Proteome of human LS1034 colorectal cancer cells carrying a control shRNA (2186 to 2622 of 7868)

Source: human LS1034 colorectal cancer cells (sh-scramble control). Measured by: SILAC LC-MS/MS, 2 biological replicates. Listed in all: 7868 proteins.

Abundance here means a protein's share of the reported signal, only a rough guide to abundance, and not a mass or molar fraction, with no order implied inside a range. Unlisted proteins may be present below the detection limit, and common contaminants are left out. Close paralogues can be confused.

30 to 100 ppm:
- AAMP – Angio-associated migratory cell protein
- AASDHPPT – L-aminoadipate-semialdehyde dehydrogenase-phosphopantetheinyl transferase
- ABCF3 – ATP-binding cassette sub-family F member 3
- ABHD12 – Lysophosphatidylserine lipase ABHD12
- ABLIM1 – Actin-binding LIM protein 1
- ACAD8 – Isobutyryl-CoA dehydrogenase, mitochondrial
- ACOT11 – Acyl-coenzyme A thioesterase 11
- ADGRE5 – Adhesion G protein-coupled receptor E5
- ADISSP – Adipose-secreted signaling protein
- ADPGK – ADP-dependent glucokinase
- AGMAT – Guanidino acid hydrolase, mitochondrial
- AGPAT5 – 1-acyl-sn-glycerol-3-phosphate acyltransferase epsilon
- AKAP17A – A-kinase anchor protein 17A
- ALDOC – Fructose-bisphosphate aldolase C
- ALG2 – Alpha-1,3/1,6-mannosyltransferase ALG2
- ANK2 – Ankyrin-2
- AP2A2 – AP-2 complex subunit alpha-2
- AP2S1 – AP-2 complex subunit sigma
- AP3S1 – AP-3 complex subunit sigma-1
- APOL2 – Apolipoprotein L2
- ARFGEF1 – Brefeldin A-inhibited guanine nucleotide-exchange protein 1
- ARFIP2 – Arfaptin-2
- ARGLU1 – Arginine and glutamate-rich protein 1
- ARHGEF12 – Rho guanine nucleotide exchange factor 12
- ARHGEF16 – Rho guanine nucleotide exchange factor 16
- ARHGEF2 – Rho guanine nucleotide exchange factor 2
- ARHGEF5 – Rho guanine nucleotide exchange factor 5
- ARHGEF7 – Rho guanine nucleotide exchange factor 7
- ARID1A – AT-rich interactive domain-containing protein 1A
- ARL3 – ADP-ribosylation factor-like protein 3
- ARMC10 – Armadillo repeat-containing protein 10
- ARPC5 – Actin-related protein 2/3 complex subunit 5
- ASH2L – Set1/Ash2 histone methyltransferase complex subunit ASH2
- ASL – Argininosuccinate lyase
- ATG3 – Ubiquitin-like-conjugating enzyme ATG3
- ATM – Serine-protein kinase ATM
- ATOX1 – Copper transport protein ATOX1
- ATP6AP2 – Renin receptor
- ATP6V0A1 – V-type proton ATPase 116 kDa subunit a 1
- ATP6V1D – V-type proton ATPase subunit D
- AUP1 – Lipid droplet-regulating VLDL assembly factor AUP1
- AZGP1 – Zinc-alpha-2-glycoprotein
- BARGIN/SH3BP1 – Bargin
- BCAS2 – Pre-mRNA-splicing factor SPF27
- BCLAF1 – Bcl-2-associated transcription factor 1
- BLMH – Bleomycin hydrolase
- BNIP1 – Vesicle transport protein SEC20
- BOD1L1 – Biorientation of chromosomes in cell division protein 1-like 1
- BRD4 – Bromodomain-containing protein 4
- BTAF1 – TATA-binding protein-associated factor 172
- C2CD5 – C2 domain-containing protein 5
- CALCOCO2 – Calcium-binding and coiled-coil domain-containing protein 2
- CALU – Calumenin
- CAMSAP3 – Calmodulin-regulated spectrin-associated protein 3
- CAPN7 – Calpain-7
- CARHSP1 – Calcium-regulated heat-stable protein 1
- CARS2 – Probable cysteine--tRNA ligase, mitochondrial
- CCDC124 – Coiled-coil domain-containing protein 124
- CCDC22 – Coiled-coil domain-containing protein 22
- CCDC51 – Mitochondrial potassium channel
- CD99 – CD99 antigen
- CDC123 – Translation initiation factor eIF2 assembly protein
- CDC16 – Cell division cycle protein 16 homolog
- CDC23 – Cell division cycle protein 23 homolog
- CDC27 – Cell division cycle protein 27 homolog
- CDC42BPA – Serine/threonine-protein kinase MRCK alpha
- CDCP1 – CUB domain-containing protein 1
- CDKN2AIP – CDKN2A-interacting protein
- CEMIP2 – Cell surface hyaluronidase CEMIP2
- CEP131 – Centrosomal protein of 131 kDa
- CHD1L – Chromodomain-helicase-DNA-binding protein 1-like
- CHD7 – Chromodomain-helicase-DNA-binding protein 7
- CHEK1 – Serine/threonine-protein kinase Chk1
- CHPF – Chondroitin sulfate synthase 2
- CIAPIN1 – Anamorsin
- CNOT2 – CCR4-NOT transcription complex subunit 2
- CNOT9 – CCR4-NOT transcription complex subunit 9
- COASY – Bifunctional coenzyme A synthase
- COG1 – Conserved oligomeric Golgi complex subunit 1
- COG2 – Conserved oligomeric Golgi complex subunit 2
- COG6 – Conserved oligomeric Golgi complex subunit 6
- COG7 – Conserved oligomeric Golgi complex subunit 7
- COPS7A – COP9 signalosome complex subunit 7a
- COQ9 – Ubiquinone biosynthesis protein COQ9, mitochondrial
- COX20 – Cytochrome c oxidase assembly protein COX20, mitochondrial
- COX6B1 – Cytochrome c oxidase subunit 6B1
- CRYBG1 – Beta/gamma crystallin domain-containing protein 1
- CTR9 – RNA polymerase-associated protein CTR9 homolog
- CTSH – Pro-cathepsin H
- CYFIP2 – Cytoplasmic FMR1-interacting protein 2
- CYP2S1 – Cytochrome P450 2S1
- CYP51A1 – Lanosterol 14-alpha demethylase
- DCAF13 – DDB1- and CUL4-associated factor 13
- DCP1A – mRNA-decapping enzyme 1A
- DDAH1 – N(G),N(G)-dimethylarginine dimethylaminohydrolase 1
- DDC – Aromatic-L-amino-acid decarboxylase
- DDX10 – Probable ATP-dependent RNA helicase DDX10
- DDX11/DDX11L8 – ATP-dependent DNA helicase DDX11
- DDX41 – Probable ATP-dependent RNA helicase DDX41
- DERA – Deoxyribose-phosphate aldolase
- DHPS – Deoxyhypusine synthase
- DHRS4/DHRS4L2 – Dehydrogenase/reductase SDR family member 4
- DHRS7B – Dehydrogenase/reductase SDR family member 7B
- DIDO1 – Death-inducer obliterator 1
- DNAJC1 – DnaJ homolog subfamily C member 1
- DNAJC8 – DnaJ homolog subfamily C member 8
- DPP7 – Dipeptidyl peptidase 2
- DRG2 – Developmentally-regulated GTP-binding protein 2
- DSC2 – Desmocollin-2
- DUSP16 – Dual specificity protein phosphatase 16
- DYNLL2/DYNLL1 – Dynein light chain 2, cytoplasmic
- DYNLT3 – Dynein light chain Tctex-type 3
- EBP – 3-beta-hydroxysteroid-Delta(8),Delta(7)-isomerase
- ECHDC1 – Ethylmalonyl-CoA decarboxylase
- EFNB2 – Ephrin-B2
- EIF1AD – Probable RNA-binding protein EIF1AD
- EIF1AX – Eukaryotic translation initiation factor 1A, X-chromosomal
- EIF4H – Eukaryotic translation initiation factor 4H
- ELMO3 – Engulfment and cell motility protein 3
- ELP1 – Elongator complex protein 1
- EMC7 – Endoplasmic reticulum membrane protein complex subunit 7
- EMC8 – ER membrane protein complex subunit 8
- ENOPH1 – Enolase-phosphatase E1
- EPB41 – Protein 4.1
- EPS15 – Epidermal growth factor receptor substrate 15
- ERCC6L – DNA excision repair protein ERCC-6-like
- ETFDH – Electron transfer flavoprotein-ubiquinone oxidoreductase, mitochondrial
- EXOSC7 – Exosome complex component RRP42
- EXOSC8 – Exosome complex component RRP43
- F1N0R5
- FAHD2A – Oxaloacetate tautomerase FAHD2A, mitochondrial
- FAM111B – Serine protease FAM111B
- FAM91A1 – Protein FAM91A1
- FASTKD2 – FAST kinase domain-containing protein 2, mitochondrial
- FBLN1 – Fibulin-1
- FGD4 – FYVE, RhoGEF and PH domain-containing protein 4
- FIP1L1 – Pre-mRNA 3'-end-processing factor FIP1
- FKBP11 – Peptidyl-prolyl cis-trans isomerase FKBP11
- FKBP5 – Peptidyl-prolyl cis-trans isomerase FKBP5
- FKBP8 – Peptidyl-prolyl cis-trans isomerase FKBP8
- FLOT2 – Flotillin-2
- FNBP1L – Formin-binding protein 1-like
- FNDC3A – Fibronectin type-III domain-containing protein 3A
- GALNT6 – Polypeptide N-acetylgalactosaminyltransferase 6
- GATAD2A – Transcriptional repressor p66-alpha
- GBP2 – Guanylate-binding protein 2
- GCLC – Glutamate--cysteine ligase catalytic subunit
- GCLM – Glutamate--cysteine ligase regulatory subunit
- GDPD3 – Lysophospholipase D GDPD3
- GEMIN6 – Gem-associated protein 6
- GFUS – GDP-L-fucose synthase
- GIT1 – ARF GTPase-activating protein GIT1
- GMFB/GMFG – Glia maturation factor beta
- GNA11 – Guanine nucleotide-binding protein subunit alpha-11
- GNA13 – Guanine nucleotide-binding protein subunit alpha-13
- GNAS – Guanine nucleotide-binding protein G(s) subunit alpha isoforms short
- GNE – Bifunctional UDP-N-acetylglucosamine 2-epimerase/N-acetylmannosamine kinase
- GNL1 – Guanine nucleotide-binding protein-like 1
- GNL2 – Nucleolar GTP-binding protein 2
- GNS – N-acetylglucosamine-6-sulfatase
- GPD1 – Glycerol-3-phosphate dehydrogenase [NAD(+)], cytoplasmic
- GRWD1 – Glutamate-rich WD repeat-containing protein 1
- GSTZ1 – Maleylacetoacetate isomerase
- GTF2F2 – General transcription factor IIF subunit 2
- GYS1 – Glycogen [starch] synthase, muscle
- H6PD – GDH/6PGL endoplasmic bifunctional protein
- HAGH – Hydroxyacylglutathione hydrolase, mitochondrial
- HARS2 – Histidine--tRNA ligase, mitochondrial
- HAT1 – Histone acetyltransferase type B catalytic subunit
- HAUS6 – HAUS augmin-like complex subunit 6
- HBS1L – HBS1-like protein
- HERC4 – Probable E3 ubiquitin-protein ligase HERC4
- HGH1 – Protein HGH1 homolog
- HIBADH – 3-hydroxyisobutyrate dehydrogenase, mitochondrial
- HIKESHI – Protein Hikeshi
- HINT2 – Adenosine 5'-monophosphoramidase HINT2
- HMOX1 – Heme oxygenase 1
- HPCAL1 – Hippocalcin-like protein 1
- HS1BP3 – HCLS1-binding protein 3
- HSPA12A – Heat shock 70 kDa protein 12A
- HSPBP1 – Hsp70-binding protein 1
- IGF2 – Insulin-like growth factor 2
- IL18 – Interleukin-18
- ILKAP – Integrin-linked kinase-associated serine/threonine phosphatase 2C
- IMP4 – U3 small nucleolar ribonucleoprotein protein IMP4
- INPP4B – Inositol polyphosphate 4-phosphatase type II
- INTS7 – Integrator complex subunit 7
- ITGA3 – Integrin alpha-3
- JPT1 – Jupiter microtubule associated homolog 1
- KDM5C – Lysine-specific demethylase 5C
- KIAA1217 – Sickle tail protein homolog
- KIF1B – Kinesin-like protein KIF1B
- KIF20B – Kinesin-like protein KIF20B
- KRR1 – KRR1 small subunit processome component homolog
- LAMB3 – Laminin subunit beta-3
- LANCL1 – Glutathione S-transferase LANCL1
- LARP4 – La-related protein 4
- LARP4B – La-related protein 4B
- LCLAT1 – Lysocardiolipin acyltransferase 1
- LDLR – Low-density lipoprotein receptor
- LEMD3 – Inner nuclear membrane protein Man1
- LIMS1 – LIM and senescent cell antigen-like-containing domain protein 1
- LNPEP – Leucyl-cystinyl aminopeptidase
- LRSAM1 – E3 ubiquitin-protein ligase LRSAM1
- LSM12 – Protein LSM12
- LYN – Tyrosine-protein kinase Lyn
- LYSMD2 – LysM and putative peptidoglycan-binding domain-containing protein 2
- MAGED2 – Melanoma-associated antigen D2
- MAOB – Amine oxidase [flavin-containing] B
- MAP2K2 – Dual specificity mitogen-activated protein kinase kinase 2
- MAP3K20 – Mitogen-activated protein kinase kinase kinase 20
- MAPRE3 – Microtubule-associated protein RP/EB family member 3
- MARS2 – Methionine--tRNA ligase, mitochondrial
- MAVS – Mitochondrial antiviral-signaling protein
- MCCC1 – Methylcrotonoyl-CoA carboxylase subunit alpha, mitochondrial
- MDN1 – Midasin
- ME3 – NADP-dependent malic enzyme, mitochondrial
- MED12 – Mediator of RNA polymerase II transcription subunit 12
- MEMO1 – Protein MEMO1
- METAP2 – Methionine aminopeptidase 2
- MEX3D – RNA-binding protein MEX3D
- MMP15 – Matrix metalloproteinase-15
- MON2 – Protein MON2 homolog
- MPRIP – Myosin phosphatase Rho-interacting protein
- MRPL13 – Large ribosomal subunit protein uL13m
- MRPL16 – Large ribosomal subunit protein uL16m
- MRPL3 – Large ribosomal subunit protein uL3m
- MRPL45 – Large ribosomal subunit protein mL45
- MRPL46 – Large ribosomal subunit protein mL46
- MRPL48 – Large ribosomal subunit protein mL48
- MRPL58 – Large ribosomal subunit protein mL62
- MRPS23 – Small ribosomal subunit protein mS23
- MRPS25 – Small ribosomal subunit protein mS25
- MRPS30 – Large ribosomal subunit protein mL65
- MTA1 – Metastasis-associated protein MTA1
- MTHFD2 – Bifunctional methylenetetrahydrofolate dehydrogenase/cyclohydrolase, mitochondrial
- MTMR6 – Phosphatidylinositol-3,5-bisphosphate 3-phosphatase MTMR6
- MTX2 – Metaxin-2
- MYO5C – Unconventional myosin-Vc
- MYO9B – Unconventional myosin-IXb
- NAGK – N-acetyl-D-glucosamine kinase
- NBEAL2 – Neurobeachin-like protein 2
- NCBP3 – Nuclear cap-binding protein subunit 3
- NCOR1 – Nuclear receptor corepressor 1
- NDUFA12 – NADH dehydrogenase [ubiquinone] 1 alpha subcomplex subunit 12
- NDUFA13 – NADH dehydrogenase [ubiquinone] 1 alpha subcomplex subunit 13
- NDUFAF4 – NADH dehydrogenase [ubiquinone] 1 alpha subcomplex assembly factor 4
- NDUFB3 – NADH dehydrogenase [ubiquinone] 1 beta subcomplex subunit 3
- NDUFC2 – NADH dehydrogenase [ubiquinone] 1 subunit C2
- NDUFS8 – NADH dehydrogenase [ubiquinone] iron-sulfur protein 8, mitochondrial
- NES – Nestin
- NGDN – Neuroguidin
- NIPSNAP1 – Protein NipSnap homolog 1
- NIPSNAP2 – Protein NipSnap homolog 2
- NIPSNAP3A – Protein NipSnap homolog 3A
- NIT1 – Deaminated glutathione amidase
- NMRAL1 – NmrA-like family domain-containing protein 1
- NOP16 – Nucleolar protein 16
- NPM3 – Nucleoplasmin-3
- NQO2 – Ribosyldihydronicotinamide dehydrogenase [quinone]
- NSUN5 – 28S rRNA (cytosine-C(5))-methyltransferase
- NT5C3A – Cytosolic 5'-nucleotidase 3A
- NT5DC1 – 5'-nucleotidase domain-containing protein 1
- NUBP1 – Cytosolic Fe-S cluster assembly factor NUBP1
- NUDT19 – Acyl-coenzyme A diphosphatase NUDT19
- NUP43 – Nucleoporin Nup43
- NUP85 – Nuclear pore complex protein Nup85
- NUP88 – Nuclear pore complex protein Nup88
- OSBPL8 – Oxysterol-binding protein-related protein 8
- OXA1L – Mitochondrial inner membrane protein OXA1L
- P4HA1 – Prolyl 4-hydroxylase subunit alpha-1
- PAPOLA – Poly(A) polymerase alpha
- PAXX – Protein PAXX
- PCID2 – PCI domain-containing protein 2
- PDAP1 – 28 kDa heat- and acid-stable phosphoprotein
- PDGFRB – Platelet-derived growth factor receptor beta
- PDLIM7 – PDZ and LIM domain protein 7
- PDZD8 – PDZ domain-containing protein 8
- PDZK1 – Na(+)/H(+) exchange regulatory cofactor NHE-RF3
- PEA15 – Astrocytic phosphoprotein PEA-15
- PELP1 – Proline-, glutamic acid- and leucine-rich protein 1
- PGM1 – Phosphoglucomutase-1
- PGM3 – Phosphoacetylglucosamine mutase
- PHAX – Phosphorylated adapter RNA export protein
- PHF2 – Lysine-specific demethylase PHF2
- PHLDB1 – Pleckstrin homology-like domain family B member 1
- PIGS – GPI-anchor transamidase component PIGS
- PIGT – GPI-anchor transamidase component PIGT
- PIH1D1 – PIH1 domain-containing protein 1
- PIN4 – Peptidyl-prolyl cis-trans isomerase NIMA-interacting 4
- PIP4K2C – Phosphatidylinositol 5-phosphate 4-kinase type-2 gamma
- PITPNA – Phosphatidylinositol transfer protein alpha isoform
- PLS3 – Plastin-3
- PNKP – Bifunctional polynucleotide phosphatase/kinase
- PODXL – Podocalyxin
- POLDIP3 – Polymerase delta-interacting protein 3
- POLR3A – DNA-directed RNA polymerase III subunit RPC1
- PPCS – Phosphopantothenate--cysteine ligase
- PPIG – Peptidyl-prolyl cis-trans isomerase G
- PPIH – Peptidyl-prolyl cis-trans isomerase H
- PPM1H – Protein phosphatase 1H
- PPP1R9B – Neurabin-2
- PPP4R2 – Serine/threonine-protein phosphatase 4 regulatory subunit 2
- PPP6C – Serine/threonine-protein phosphatase 6 catalytic subunit
- PREPL – Prolyl endopeptidase-like
- PRIM2 – DNA primase large subunit
- PRKCD – Protein kinase C delta type
- PRKCI – Protein kinase C iota type
- PSME4 – Proteasome activator complex subunit 4
- PSMF1 – Proteasome inhibitor PI31 subunit
- PUS7 – Pseudouridylate synthase 7 homolog
- PWP2 – Periodic tryptophan protein 2 homolog
- PYCR3 – Pyrroline-5-carboxylate reductase 3
- RAB5A – Ras-related protein Rab-5A
- RAB9A – Ras-related protein Rab-9A
- RAD23A – UV excision repair protein RAD23 homolog A
- RANBP3 – Ran-binding protein 3
- RBM27 – RNA-binding protein 27
- RBM3 – RNA-binding protein 3
- RBM34 – RNA-binding protein 34
- RCN2 – Reticulocalbin-2
- RELA – Transcription factor p65
- RFC1 – Replication factor C subunit 1
- RFC2 – Replication factor C subunit 2
- RFC3 – Replication factor C subunit 3
- RFC5 – Replication factor C subunit 5
- RHOG – Rho-related GTP-binding protein RhoG
- RNASEH2A – Ribonuclease H2 subunit A
- RNASEH2B – Ribonuclease H2 subunit B
- RNASEH2C – Ribonuclease H2 subunit C
- RNF17 – RING finger protein 17
- RNMT – mRNA cap guanine-N(7) methyltransferase
- RNPS1 – RNA-binding protein with serine-rich domain 1
- ROCK1 – Rho-associated protein kinase 1
- RPAP1 – RNA polymerase II-associated protein 1
- RRP9 – U3 small nucleolar RNA-interacting protein 2
- RTCA – RNA 3'-terminal phosphate cyclase
- SATB2 – DNA-binding protein SATB2
- SCAF11 – Protein SCAF11
- SCRN2 – Secernin-2
- SDAD1 – Protein SDA1 homolog
- SEC61B – Protein transport protein Sec61 subunit beta
- SEC62 – Translocation protein SEC62
- SEL1L – Protein sel-1 homolog 1
- SEMA7A – Semaphorin-7A
- SEPHS1 – Selenide, water dikinase 1
- SF3B6 – Splicing factor 3B subunit 6
- SFSWAP – Splicing factor, suppressor of white-apricot homolog
- SH3D19 – SH3 domain-containing protein 19
- SH3PXD2B – SH3 and PX domain-containing protein 2B
- SHPK – Sedoheptulokinase
- SKIC2 – Superkiller complex protein 2
- SLC25A11 – Mitochondrial 2-oxoglutarate/malate carrier protein
- SLC27A4 – Long-chain fatty acid transport protein 4
- SLC30A1 – Proton-coupled zinc antiporter SLC30A1
- SLC35B2 – Adenosine 3'-phospho 5'-phosphosulfate transporter 1
- SLC4A1AP – Kanadaptin
- SMARCD2 – SWI/SNF-related matrix-associated actin-dependent regulator of chromatin subfamily D member 2
- SMC5 – Structural maintenance of chromosomes protein 5
- SMCHD1 – Structural maintenance of chromosomes flexible hinge domain-containing protein 1
- SMG1 – Serine/threonine-protein kinase SMG1
- SNRPC – U1 small nuclear ribonucleoprotein C
- SNRPF – Small nuclear ribonucleoprotein F
- SNRPG/SNRPGP15 – Small nuclear ribonucleoprotein G
- SNTB1 – Beta-1-syntrophin
- SNW1 – SNW domain-containing protein 1
- SNX4 – Sorting nexin-4
- SNX9 – Sorting nexin-9
- SORL1 – Sortilin-related receptor
- SPG21 – Maspardin
- SPOUT1 – 28S rRNA (uridine-N(3))-methyltransferase
- SPRYD4 – SPRY domain-containing protein 4
- SPTBN2 – Spectrin beta chain, non-erythrocytic 2
- SQLE – Squalene monooxygenase
- SRRM1 – Serine/arginine repetitive matrix protein 1
- STAT2 – Signal transducer and activator of transcription 2
- STAT6 – Signal transducer and activator of transcription 6
- STK39 – STE20/SPS1-related proline-alanine-rich protein kinase
- STX7 – Syntaxin-7
- SULT2B1 – Sulfotransferase 2B1
- SUMF2 – Inactive C-alpha-formylglycine-generating enzyme 2
- SUPV3L1 – ATP-dependent RNA helicase SUPV3L1, mitochondrial
- SURF4 – Surfeit locus protein 4
- SWAP70 – Switch-associated protein 70
- SYNGR2 – Synaptogyrin-2
- TARS2 – Threonine--tRNA ligase, mitochondrial
- TEX10 – Testis-expressed protein 10
- THOC1 – THO complex subunit 1
- THYN1 – Thymocyte nuclear protein 1
- TIMM13 – Mitochondrial import inner membrane translocase subunit Tim13
- TIMM50 – Mitochondrial import inner membrane translocase subunit TIM50
- TIMM8A – Mitochondrial import inner membrane translocase subunit Tim8 A
- TIMP1 – Metalloproteinase inhibitor 1
- TMEM109 – Voltage-gated monoatomic cation channel TMEM109
- TMEM126A – Transmembrane protein 126A
- TMEM165 – Putative divalent cation/proton antiporter TMEM165
- TMEM70 – Transmembrane protein 70, mitochondrial
- TMEM87A – Transmembrane protein 87A
- TMX3 – Protein disulfide-isomerase TMX3
- TNPO2 – Transportin-2
- TOLLIP – Toll-interacting protein
- TOM1L1 – TOM1-like protein 1
- TOMM22 – Mitochondrial import receptor subunit TOM22 homolog
- TPMT – Thiopurine S-methyltransferase
- TRIM16 – Tripartite motif-containing protein 16
- TRIP10 – Cdc42-interacting protein 4
- TSPAN1 – Tetraspanin-1
- TSPO – Translocator protein
- TUBGCP3 – Gamma-tubulin complex component 3
- TXLNG – Gamma-taxilin
- TXNDC9 – Thioredoxin domain-containing protein 9
- UAP1 – UDP-N-acetylhexosamine pyrophosphorylase
- UAP1L1 – UDP-N-acetylhexosamine pyrophosphorylase-like protein 1
- UBE2Z – Ubiquitin-conjugating enzyme E2 Z
- UBE3A – Ubiquitin-protein ligase E3A
- UCK2 – Uridine-cytidine kinase 2
- UPF2 – Regulator of nonsense transcripts 2
- UQCR10 – Cytochrome b-c1 complex subunit 9
- USP11 – Ubiquitin carboxyl-terminal hydrolase 11
- USP8 – Ubiquitin carboxyl-terminal hydrolase 8
- UTP18 – U3 small nucleolar RNA-associated protein 18 homolog
- VAMP5 – Vesicle-associated membrane protein 5
- VAMP7 – Vesicle-associated membrane protein 7
- VAV2 – Guanine nucleotide exchange factor VAV2
- VCPIP1 – Deubiquitinating protein VCPIP1
- VPS18 – Vacuolar protein sorting-associated protein 18 homolog
- VPS26B – Vacuolar protein sorting-associated protein 26B
- VPS50 – Syndetin
- VPS51 – Vacuolar protein sorting-associated protein 51 homolog
- VPS52 – Vacuolar protein sorting-associated protein 52 homolog
- VRK2 – Serine/threonine-protein kinase VRK2
- VWA2 – von Willebrand factor A domain-containing protein 2
- WASL – Actin nucleation-promoting factor WASL
- WDFY1 – WD repeat and FYVE domain-containing protein 1
- WDR46 – WD repeat-containing protein 46
- YTHDF2 – YTH domain-containing family protein 2
- ZDHHC13 – Palmitoyltransferase ZDHHC13